Danio rerio gja1 Gap junction alpha-1 protein [O57474]

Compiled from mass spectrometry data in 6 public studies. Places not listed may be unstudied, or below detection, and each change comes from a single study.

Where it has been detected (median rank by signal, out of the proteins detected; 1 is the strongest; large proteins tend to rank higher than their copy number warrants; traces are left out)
brain	rank 38 of 800 (1 study)
medulla oblongata	rank 44 of 580 (1 study)
tectum and habenula	rank 87 of 720 (1 study)
telencephalon	rank 170 of 700 (1 study)
retina	rank 620 of 1300 (1 study)
larva	rank 2500 of 6000 (1 study)
embryo	rank 2900 of 7700 (1 study)
PAC2 cells	rank 2700 of 6400 (1 study)

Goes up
day 28 (late stationary phase) vs day 4 (early exponential phase) — zebrafish PAC2 embryonic cell line cultured cells — 2.5x (n=3)
day 18 (early stationary phase) vs day 7 (mid-exponential phase) — zebrafish PAC2 embryonic cell line cultured cells — 1.9x (n=3)